## NTF2 Nuclear transport factor 2, Saccharomyces cerevisiae

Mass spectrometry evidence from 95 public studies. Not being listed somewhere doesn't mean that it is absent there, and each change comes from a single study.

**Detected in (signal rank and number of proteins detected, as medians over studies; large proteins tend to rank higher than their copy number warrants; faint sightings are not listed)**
- colonies [rank 170 of 2500 (1 study)]
- cultured cells [rank 360 of 2600 (85 studies, middle half 220 to 530)]
- meiotic cells [rank 560 of 2600 (1 study)]

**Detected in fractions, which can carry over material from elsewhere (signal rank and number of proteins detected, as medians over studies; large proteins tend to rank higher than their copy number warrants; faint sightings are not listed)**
- cultured cells, cytosol [rank 150 of 2600 (1 study)]
- cultured cells, soluble fraction [rank 260 of 2700 (2 studies, 120 to 400)]
- cultured cells, 12,000 g pellet [rank 360 of 3600 (1 study)]
- cultured cells, 24,000 g pellet [rank 370 of 3400 (1 study)]
- cultured cells, 3,000 g pellet [rank 460 of 3900 (1 study)]
- cultured cells, 6,000 g pellet [rank 500 of 4000 (1 study)]
- cultured cells, 1,000 g pellet [rank 500 of 3900 (1 study)]
- cultured cells, mitochondria [rank 560 of 3300 (2 studies, 520 to 590)]
- cultured cells, vacuoles [rank 570 of 2000 (1 study)]
- cultured cells, nucleus [rank 830 of 3300 (1 study)]
- cultured cells, 78,000 g pellet [rank 830 of 2800 (1 study)]
- cultured cells, insoluble fraction [rank 840 of 2800 (1 study)]

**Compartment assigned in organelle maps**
- nuclear envelope (UniProt gives cytoplasm) [yeast cells]

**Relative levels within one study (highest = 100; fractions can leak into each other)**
- fractions of cultured cells: whole 100, carbonate-washed membranes 12, crude membranes 8, ER membranes, Rtn1 immunoisolation 1
- fractions of cultured cells: 30 kDa filter retentate 100, 50 kDa filter retentate 53, 100 kDa filter retentate 34
- fractions of cultured cells: cytosol 100, 3,000 g pellet 25, 1,000 g pellet 21, 12,000 g pellet 21, down to 78,000 g pellet 6

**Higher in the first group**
- Saccharomyces cerevisiae chemostat cultures at dilution rate 0.2 per hour | nitrogen limitation (C/N 30) vs carbon limitation | 1.8x (n=2)
- Saccharomyces cerevisiae chemostat cultures at dilution rate 0.2 per hour | nitrogen limitation (C/N 50) vs carbon limitation | 2.7x (n=2)
- Saccharomyces cerevisiae chemostat cultures at dilution rate 0.2 per hour | nitrogen limitation (C/N 115) vs carbon limitation | 3.6x (n=2)
- Saccharomyces cerevisiae BY4741 cells grown in YPD | tif51A-3 eIF5A mutant vs wild-type, both at 25°C | 1.7x (n=3)
- clarified lysate of Saccharomyces cerevisiae BY4742 cells from log-phase culture | desiccated and rehydrated soluble fraction vs total lysate | 1.8x (n=3)
- haploid Saccharomyces cerevisiae cells grown in SCD medium | prior heat shock vs no heat shock, 1 h glucose starvation | 1.6x (n=4)
- mitochondria isolated from Saccharomyces cerevisiae YPH499 cells | 37 °C vs 23 °C in wild type | 1.7x (n=4)

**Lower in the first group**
- Saccharomyces cerevisiae bioethanol strain Ethanol Red grown in anaerobic glucose-limited chemostats | 12 °C vs 30 °C | 4.1x (n=3)
- exponentially growing Saccharomyces cerevisiae W303 cells in YEPD medium at 25 °C | ubc4 deletion vs wild type | 1.4x (n=3)
- Saccharomyces cerevisiae BY4741 cells grown in YPD | 41°C for 4 h vs 25°C, in wild-type | 2.1x (n=3)
- Saccharomyces cerevisiae cells | ethanol vs glucose as carbon source, wild type | 2.2x (n=4)

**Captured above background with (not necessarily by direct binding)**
- cobalt-affinity pull-downs from UV-irradiated Saccharomyces cerevisiae W303 cells | His-Hsp90-Bpa pull-down vs untagged strain pull-down | 5.6x (n=3)